SNAPIN protein homolog (Snapin), Drosophila melanogaster [Q9VQF9]

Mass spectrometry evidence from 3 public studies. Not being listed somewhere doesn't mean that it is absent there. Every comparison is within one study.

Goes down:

* P. entomophila infection (16 h) vs uninfected [dissected guts of adult female Drosophila melanogaster]: quantified only in female uninfected (n=5)
* Fl(2)d knockdown vs lacZ control knockdown [Drosophila S2R+ cells]: 2× (n=4)

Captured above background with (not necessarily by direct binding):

* active TurboID-Rab2 Q65L vs inactive TurboID-Rab2 S20N [streptavidin pull-downs of biotinylated proteins from flies with pan-neuronal expression of TurboID-Rab2]: quantified only in Rab2 Q65L active (n=4)